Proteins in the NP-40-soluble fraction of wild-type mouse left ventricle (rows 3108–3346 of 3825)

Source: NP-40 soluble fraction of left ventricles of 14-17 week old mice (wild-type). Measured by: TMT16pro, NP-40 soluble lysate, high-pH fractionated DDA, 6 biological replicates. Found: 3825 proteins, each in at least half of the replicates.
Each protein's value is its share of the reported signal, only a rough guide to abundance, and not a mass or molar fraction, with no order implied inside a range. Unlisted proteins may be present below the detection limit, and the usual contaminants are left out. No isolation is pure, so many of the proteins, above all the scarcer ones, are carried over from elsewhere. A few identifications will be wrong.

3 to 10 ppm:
Acaca – Acetyl-CoA carboxylase 1  annotated in: cytoplasm and cytosol
Acat2 – Acetyl-CoA acetyltransferase, cytosolic  annotated in: cytoplasm and cytosol
Adam10 – Disintegrin and metalloproteinase domain-containing protein 10  annotated in: cell membrane and Golgi
Adam17 – Disintegrin and metalloproteinase domain-containing protein 17  annotated in: cell membrane and secreted
Adam9 – Disintegrin and metalloproteinase domain-containing protein 9  annotated in: cell membrane
Add2 – Beta-adducin  annotated in: cytoplasm and cytoskeleton
Aldh1l1 – Cytosolic 10-formyltetrahydrofolate dehydrogenase  annotated in: cytoplasm and cytosol
Alpl – Alkaline phosphatase, tissue-nonspecific isozyme  annotated in: cell membrane and extracellular vesicle membrane
Ankfy1 – Rabankyrin-5  annotated in: cytoplasm and endosome membrane
Aoc3 – Amine oxidase [copper-containing] 3  annotated in: cell membrane
Ap1g2 – AP-1 complex subunit gamma-like 2  annotated in: Golgi and cytoplasmic vesicle membrane
Ap3s2 – AP-3 complex subunit sigma-2  annotated in: Golgi and cytoplasmic vesicle membrane
Apcs – Serum amyloid P-component  annotated in: secreted
Appl2 – DCC-interacting protein 13-beta  annotated in: early endosome membrane and nucleus
Aqr – RNA helicase aquarius  annotated in: nucleus and nucleoplasm
Arhgap18 – Rho GTPase-activating protein 18  annotated in: cytoplasm
Arhgef10l – Rho guanine nucleotide exchange factor 10-like protein  annotated in: cytoplasm
Arhgef17 – Rho guanine nucleotide exchange factor 17
Arid1a – AT-rich interactive domain-containing protein 1A  annotated in: nucleus
Armh3 – Armadillo-like helical domain-containing protein 3  annotated in: Golgi and cytoplasm
Aspscr1 – Tether containing UBX domain for GLUT4  annotated in: endomembrane system and endoplasmic reticulum
Ate1 – Arginyl-tRNA--protein transferase 1  annotated in: nucleus and cytoplasm
Atp2b4 – Plasma membrane calcium-transporting ATPase 4  annotated in: membrane and cell projection
Atp6v0a1 – V-type proton ATPase 116 kDa subunit a 1  annotated in: cytoplasmic vesicle and clathrin-coated vesicle membrane
Atp6v0d1 – V-type proton ATPase subunit d 1  annotated in: membrane and lysosome
Atp6v1h – V-type proton ATPase subunit H  annotated in: cytoplasmic vesicle and clathrin-coated vesicle membrane
Ccdc137 – Coiled-coil domain-containing protein 137  annotated in: chromosome
Ccdc25 – Coiled-coil domain-containing protein 25  annotated in: cell membrane and endomembrane system
Cd200 – OX-2 membrane glycoprotein  annotated in: cell membrane
Cdh19 – Cadherin 19, type 2
Cdk16 – Cyclin-dependent kinase 16  annotated in: cytoplasm and cytoplasmic vesicle
Cers4 – Ceramide synthase 4  annotated in: endoplasmic reticulum
Ces1b – Carboxylic ester hydrolase
Cfhr1 – Complement factor H-related 1
Chmp2b – Charged multivesicular body protein 2b  annotated in: cytoplasm and cytosol
Ciao3 – Cytosolic iron-sulfur assembly component 3
Clcc1 – Chloride channel CLIC-like protein 1  annotated in: endoplasmic reticulum
Clic1 – Chloride intracellular channel protein 1  annotated in: nucleus and cytoplasm
Cnot11 – CCR4-NOT transcription complex subunit 11  annotated in: cytoplasm and nucleus
Cog2 – Conserved oligomeric Golgi complex subunit 2  annotated in: Golgi
Colgalt1 – Procollagen galactosyltransferase 1  annotated in: endoplasmic reticulum
Crlf3 – Cytokine receptor-like factor 3  annotated in: cytoplasm
Ctbs – Di-N-acetylchitobiase  annotated in: lysosome
Ctnnbl1 – Beta-catenin-like protein 1  annotated in: nucleus
Cux1 – Homeobox protein cut-like 1  annotated in: nucleus
Dcxr – L-xylulose reductase  annotated in: membrane and apical cell membrane
Ddx39a – ATP-dependent RNA helicase DDX39A  annotated in: nucleus and cytoplasm
Ddx46 – Probable ATP-dependent RNA helicase DDX46  annotated in: nucleus and cajal body
Ddx50 – ATP-dependent RNA helicase DDX50  annotated in: nucleus and nucleolus
Decr2 – Peroxisomal 2,4-dienoyl-CoA reductase [(3E)-enoyl-CoA-producing]  annotated in: peroxisome
Dennd5b – DENN domain-containing protein 5B  annotated in: membrane
Dhrs3 – Short-chain dehydrogenase/reductase 3  annotated in: membrane
Dhx38 – RNA helicase
Diaph1 – Protein diaphanous homolog 1  annotated in: cell membrane and cell projection
Dsc2 – Desmocollin-2  annotated in: cell membrane and cell junction
Dym – Dymeclin  annotated in: cytoplasm and Golgi
Eif5a – Eukaryotic translation initiation factor 5A-1  annotated in: cytoplasm and nucleus
Elmo1 – Engulfment and cell motility protein 1  annotated in: cytoplasm and cell membrane
Elp3 – Elongator complex protein 3  annotated in: cytoplasm and nucleus
Epb41l3 – Band 4.1-like protein 3  annotated in: cytoplasm and cytoskeleton
Eps15l1 – Epidermal growth factor receptor substrate 15-like 1  annotated in: cell membrane and nucleus
Ergic3 – Endoplasmic reticulum-Golgi intermediate compartment protein 3  annotated in: endoplasmic reticulum and Golgi
Exosc2 – Exosome complex component RRP4  annotated in: cytoplasm and nucleus
Fam136a – Protein FAM136A
Fbxo38 – F-box only protein 38  annotated in: cytoplasm and cytosol
Fcn1 – Ficolin-1  annotated in: secreted and cell membrane
Fdps – Farnesyl pyrophosphate synthase  annotated in: cytoplasm
Fdx1 – Adrenodoxin, mitochondrial  annotated in: mitochondrion
Fen1 – Flap endonuclease 1  annotated in: nucleus and nucleolus
Fkbp10 – Peptidyl-prolyl cis-trans isomerase FKBP10  annotated in: endoplasmic reticulum
Gatad2a – Transcriptional repressor p66 alpha  annotated in: nucleus and chromosome
Gipc1 – PDZ domain-containing protein GIPC1  annotated in: cytoplasm and membrane
Gnai3 – Guanine nucleotide-binding protein G(i) subunit alpha-3  annotated in: cytoplasm and cell membrane
Gng5 – Guanine nucleotide-binding protein G(I)/G(S)/G(O) subunit gamma-5  annotated in: cell membrane
Gnl2 – Nucleolar GTP-binding protein 2  annotated in: nucleus and nucleolus
Gpaa1 – GPI-anchor transamidase component GPAA1  annotated in: endoplasmic reticulum
Gpr180 – Integral membrane protein GPR180  annotated in: membrane
Grsf1 – G-rich sequence factor 1  annotated in: mitochondrion
Gtf2f1 – General transcription factor IIF subunit 1  annotated in: nucleus
Herc1 – HECT and RLD domain-containing E3 ubiquitin protein ligase family member 1
Hint2 – Adenosine 5'-monophosphoramidase HINT2  annotated in: mitochondrion
Ifi47 – GTP-binding protein
Ifit3 – Interferon-induced protein with tetratricopeptide repeats 3  annotated in: cytoplasm and mitochondrion
Igfals – Insulin-like growth factor-binding protein complex acid labile subunit  annotated in: secreted and extracellular space
Igkv13-84 – Immunoglobulin kappa chain variable 13-84
Igkv19-93 – Immunoglobulin kappa chain variable 19-93
IntS13 – Integrator complex subunit 13  annotated in: nucleus and cytoplasm
Ireb2 – Iron-responsive element-binding protein 2  annotated in: cytoplasm
Itfg2 – KICSTOR complex protein ITFG2  annotated in: lysosome
Itgb2 – Integrin beta-2  annotated in: cell membrane and membrane raft
Itm2b – Integral membrane protein 2B  annotated in: Golgi and cell membrane
Itpa – Inosine triphosphate pyrophosphatase  annotated in: cytoplasm
Khdrbs3 – KH domain-containing, RNA-binding, signal transduction-associated protein 3  annotated in: nucleus
Khsrp – Far upstream element-binding protein 2  annotated in: nucleus and cytoplasm
Kiaa1671 – Uncharacterized protein KIAA1671
Kif16b – Kinesin-like protein KIF16B  annotated in: cytoplasm and cytoskeleton
Klhl9 – Kelch-like protein 9
Lman2l – VIP36-like protein  annotated in: endoplasmic reticulum and Golgi
Loxl1 – Lysyl oxidase homolog 1  annotated in: secreted and extracellular space
Lrsam1 – E3 ubiquitin-protein ligase LRSAM1  annotated in: cytoplasm
Ltf – Lactotransferrin  annotated in: secreted and cytoplasmic granule
Map3k4 – Mitogen-activated protein kinase kinase kinase 4  annotated in: cytoplasm and perinuclear region
Map4k5 – Mitogen-activated protein kinase kinase kinase kinase 5  annotated in: cytoplasm
Mcc – Mutated in colorectal cancers
Miga2 – Mitoguardin 2  annotated in: mitochondrion
Mindy1 – Ubiquitin carboxyl-terminal hydrolase MINDY-1
Mms19 – MMS19 nucleotide excision repair protein homolog  annotated in: nucleus and cytoplasm
Mpdz – Multiple PDZ domain protein  annotated in: cell membrane and apical cell membrane
Mrpl14 – Large ribosomal subunit protein uL14m  annotated in: mitochondrion
Mrps21 – Small ribosomal subunit protein bS21m  annotated in: mitochondrion
Mtg1 – Mitochondrial ribosome-associated GTPase 1  annotated in: mitochondrion
Mtmr12 – Myotubularin-related protein 12  annotated in: cytoplasm and sarcoplasmic reticulum
Mtus2 – Microtubule-associated tumor suppressor candidate 2 homolog  annotated in: cytoplasm and cytoskeleton
Mvb12b – Multivesicular body subunit 12B  annotated in: endosome and late endosome membrane
Naa30 – N-alpha-acetyltransferase 30  annotated in: cytoplasm and nucleus
Nbea – Neurobeachin  annotated in: membrane and endomembrane system
Nck2 – Cytoplasmic protein NCK2  annotated in: cytoplasm and endoplasmic reticulum
Ncstn – Nicastrin  annotated in: membrane and cytoplasmic vesicle membrane
Necap2 – Adaptin ear-binding coat-associated protein 2  annotated in: cytoplasmic vesicle and clathrin-coated vesicle membrane
Nectin2 – Nectin-2  annotated in: cell membrane
Nedd4l – E3 ubiquitin-protein ligase NEDD4-like  annotated in: cytoplasm and Golgi
Nf2 – Merlin  annotated in: cell membrane and cell projection
Nmi – N-myc-interactor  annotated in: cytoplasm and nucleus
Nmnat3 – Nicotinamide/nicotinic acid mononucleotide adenylyltransferase 3  annotated in: mitochondrion
Nop2 – 28S rRNA (cytosine-C(5))-methyltransferase  annotated in: nucleus and nucleolus
Npr2 – Atrial natriuretic peptide receptor 2  annotated in: cell membrane
Nsun2 – RNA cytosine C(5)-methyltransferase NSUN2  annotated in: nucleus and nucleolus
Nudt8 – Mitochondrial coenzyme A diphosphatase NUDT8  annotated in: mitochondrion
Nup107 – Nuclear pore complex protein Nup107  annotated in: nucleus and nuclear pore complex
Nup98 – Nuclear pore complex protein Nup98-Nup96  annotated in: nucleus and nuclear pore complex
P3h1 – Prolyl 3-hydroxylase 1  annotated in: endoplasmic reticulum and secreted
Pacs2 – Phosphofurin acidic cluster sorting protein 2  annotated in: endoplasmic reticulum and mitochondrion
Pafah2 – Platelet-activating factor acetylhydrolase 2, cytoplasmic  annotated in: cytoplasm and membrane
Papss2 – Bifunctional 3'-phosphoadenosine 5'-phosphosulfate synthase 2
Pcdh1 – Protocadherin 1
Pcdh7 – Protocadherin 7
Pcna – Proliferating cell nuclear antigen  annotated in: nucleus
Pcnt – Pericentrin  annotated in: cytoplasm and cytoskeleton
Pdcd4 – Programmed cell death protein 4  annotated in: nucleus and cytoplasm
Pdp2 – [Pyruvate dehydrogenase [acetyl-transferring]]-phosphatase 2, mitochondrial  annotated in: mitochondrion
Pex10 – Peroxisome biogenesis factor 10  annotated in: peroxisome
Pfkfb1 – 6-phosphofructo-2-kinase/fructose-2,6-bisphosphatase 1
Pgm2l1 – Glucose 1,6-bisphosphate synthase  annotated in: cytoplasm and cytosol
Pgs1 – CDP-diacylglycerol--glycerol-3-phosphate 3-phosphatidyltransferase, mitochondrial  annotated in: mitochondrion
Pitpnm1 – Membrane-associated phosphatidylinositol transfer protein 1  annotated in: cytoplasm and Golgi
Pitpnm2 – Membrane-associated phosphatidylinositol transfer protein 2  annotated in: endomembrane system and cytoplasm
Pla2g6 – 85/88 kDa calcium-independent phospholipase A2  annotated in: cytoplasm and cell membrane
Plcl2 – Inactive phospholipase C-like protein 2  annotated in: cytoplasm
Plscr3 – Phospholipid scramblase 3  annotated in: mitochondrion and nucleus
Plxnb1 – Plexin-B1  annotated in: cell membrane
Pm20d1 – N-fatty-acyl-amino acid synthase/hydrolase PM20D1  annotated in: secreted
Pold1 – DNA polymerase delta catalytic subunit  annotated in: nucleus
Popdc2 – Popeye domain-containing protein 2  annotated in: membrane and cell membrane
Prkce – Protein kinase C epsilon type  annotated in: cytoplasm and cytoskeleton
Proz – Vitamin K-dependent protein Z  annotated in: secreted
Ptgs1 – Prostaglandin G/H synthase 1  annotated in: microsome membrane and endoplasmic reticulum
Ptpn21 – Tyrosine-protein phosphatase non-receptor type 21  annotated in: cytoplasm and cytoskeleton
Ptpn6 – Tyrosine-protein phosphatase non-receptor type 6  annotated in: cytoplasm and nucleus
Pum2 – Pumilio homolog 2  annotated in: cytoplasm and cytoplasmic granule
Pycr2 – Pyrroline-5-carboxylate reductase 2  annotated in: cytoplasm and mitochondrion
Pyroxd2 – Pyridine nucleotide-disulfide oxidoreductase domain-containing protein 2  annotated in: mitochondrion
Rab28 – Ras-related protein Rab-28  annotated in: cell membrane and cytoplasm
Rab9a – Ras-related protein Rab-9A  annotated in: cell membrane and endoplasmic reticulum
Ralbp1 – RalA-binding protein 1  annotated in: cell membrane and cytoplasm
Rapgef2 – Rap guanine nucleotide exchange factor 2  annotated in: cytoplasm and perinuclear region
Rasa3 – Ras GTPase-activating protein 3
Rbm10 – RNA-binding protein 10  annotated in: nucleus
Rbm3 – RNA-binding protein 3  annotated in: nucleus and cytoplasm
Rbm6 – RNA-binding motif protein 6
Rbp1 – Retinol-binding protein 1  annotated in: cytoplasm and lipid droplet
Rbx1 – E3 ubiquitin-protein ligase RBX1  annotated in: cytoplasm and nucleus
Rilp – Rab-interacting lysosomal protein  annotated in: late endosome membrane and lysosome
Rint1 – RAD50-interacting protein 1  annotated in: cytoplasm and endoplasmic reticulum
Rit1 – GTP-binding protein Rit1  annotated in: cell membrane
Rnaseh2b – Ribonuclease H2 subunit B  annotated in: nucleus
Rnf20 – E3 ubiquitin-protein ligase BRE1A  annotated in: nucleus
Rps27l – Small ribosomal subunit protein eS27-like
Rps6kb2 – Ribosomal protein S6 kinase beta-2  annotated in: cytoplasm and nucleus
Rrm2b – Ribonucleoside-diphosphate reductase subunit M2 B  annotated in: cytoplasm and nucleus
Rsc1a1 – Regulatory solute carrier protein family 1 member 1  annotated in: cell membrane and nucleus
Rtf1 – RNA polymerase-associated protein RTF1 homolog  annotated in: nucleus and nucleoplasm
RTRAF – RNA transcription, translation and transport factor protein  annotated in: nucleus and cytoplasm
Samd4a – Protein Smaug homolog 1  annotated in: cytoplasm and cell projection
Scfd2 – Sec1 family domain-containing protein 2
Sec24d – Sec24-related gene family, member D (S. cerevisiae)
Selenop – Selenoprotein P  annotated in: secreted
Sema4b – Semaphorin-4B  annotated in: membrane
Serpina3n – Serine protease inhibitor A3N  annotated in: secreted
Serpine2 – Glia-derived nexin  annotated in: secreted and extracellular space
Setd7 – Histone-lysine N-methyltransferase SETD7  annotated in: nucleus and chromosome
Sh3glb2 – Endophilin-B2  annotated in: cytoplasm
Skt – Sickle tail protein  annotated in: cytoplasm and cytoskeleton
Slc25a22 – Mitochondrial glutamate carrier 1  annotated in: mitochondrion
Slc44a1 – Choline transporter-like protein 1  annotated in: cell membrane and mitochondrion
Slco3a1 – Solute carrier organic anion transporter family member 3A1  annotated in: basolateral cell membrane and apical cell membrane
Smco1 – Single-pass membrane and coiled-coil domain-containing protein 1  annotated in: membrane
Snrpa1 – U2 small nuclear ribonucleoprotein A'  annotated in: nucleus
Snrpd3 – Small nuclear ribonucleoprotein Sm D3  annotated in: cytoplasm and cytosol
Snupn – Snurportin-1  annotated in: nucleus and cytoplasm
Snx4 – Sorting nexin-4  annotated in: early endosome and early endosome membrane
Sphk2 – Sphingosine kinase 2  annotated in: lysosome and cytoplasm
Sri – Sorcin  annotated in: cytoplasm and sarcoplasmic reticulum membrane
Steap3 – Metalloreductase STEAP3  annotated in: endosome membrane
Steap4 – Metalloreductase STEAP4  annotated in: cell membrane and Golgi
Stoml2 – Stomatin-like protein 2, mitochondrial  annotated in: cell membrane and mitochondrion
Stx16 – Syntaxin-16  annotated in: Golgi
Stx18 – Syntaxin-18  annotated in: endoplasmic reticulum and Golgi
Tagln2 – Transgelin-2
Tap1 – Antigen peptide transporter 1  annotated in: endoplasmic reticulum
Tbc1d24 – TBC1 domain family member 24  annotated in: cell membrane and cytoplasm
Tcn2 – Transcobalamin-2  annotated in: secreted
Tfb1m – Dimethyladenosine transferase 1, mitochondrial  annotated in: mitochondrion
Tfg – TFG protein
Tmsb4x – Thymosin beta-4  annotated in: cytoplasm and cytoskeleton
Tnfaip1 – BTB/POZ domain-containing adapter for CUL3-mediated RhoA degradation protein 2  annotated in: cytoplasm and nucleus
Tnik – Traf2 and NCK-interacting protein kinase  annotated in: nucleus and cytoplasm
Tom1l2 – TOM1-like protein 2
Tomm40l – Mitochondrial import receptor subunit TOM40B  annotated in: mitochondrion
Traf7 – E3 ubiquitin-protein ligase TRAF7  annotated in: cytoplasmic vesicle and cytoplasm
Tsnax – Translin-associated protein X  annotated in: cytoplasm and perinuclear region
Ubac1 – Ubiquitin-associated domain-containing protein 1  annotated in: cytoplasm
Ubr2 – E3 ubiquitin-protein ligase UBR2  annotated in: nucleus and chromosome
Uchl3 – Ubiquitin carboxyl-terminal hydrolase isozyme L3  annotated in: cytoplasm
Upf3b – UPF3 regulator of nonsense transcripts homolog B (yeast)
Usp20 – Ubiquitin carboxyl-terminal hydrolase 20  annotated in: cytoplasm and endoplasmic reticulum
Vamp5 – Vesicle-associated membrane protein 5  annotated in: cell membrane and endomembrane system
Vcpip1 – Deubiquitinating protein VCPIP1  annotated in: nucleus and cytoplasm
Vps39 – Vam6/Vps39-like protein  annotated in: cytoplasm and lysosome
Vta1 – Vacuolar protein sorting-associated protein VTA1 homolog  annotated in: cytoplasm and endosome membrane
Wdr13 – WD repeat-containing protein 13  annotated in: nucleus
Wdr18 – WD repeat-containing protein 18  annotated in: nucleus and nucleolus
Wdr5 – WD repeat-containing protein 5  annotated in: nucleus
Wwox – WW domain-containing oxidoreductase  annotated in: cytoplasm and nucleus
Yif1b – Protein YIF1B  annotated in: endoplasmic reticulum and Golgi
Ywhaq – 14-3-3 protein theta  annotated in: cytoplasm
Zbtb8os – Protein archease
Znf598 – E3 ubiquitin-protein ligase ZNF598  annotated in: cytoplasm and cytosol
Zswim8 – Zinc finger SWIM domain-containing protein 8  annotated in: cytoplasm and cytosol
Zw10 – Centromere/kinetochore protein zw10 homolog  annotated in: cytoplasm and endoplasmic reticulum